**CLAG9 (Cytoadherence linked asexual protein 9), Plasmodium falciparum [Q8I2G2]**

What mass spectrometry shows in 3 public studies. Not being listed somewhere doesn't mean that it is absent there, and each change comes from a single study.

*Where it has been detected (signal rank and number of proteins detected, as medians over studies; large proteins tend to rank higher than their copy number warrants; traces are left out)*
* gametocytes  no. 180 of 2400 (1 study)
* ookinetes  no. 890 of 1400 (1 study)

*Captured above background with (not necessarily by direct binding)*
* PfFBXO1-TurboID with biotin vs without biotin [streptavidin pull-downs from PfFBXO1-TurboID Plasmodium falciparum schizonts]: 7-fold (n=3)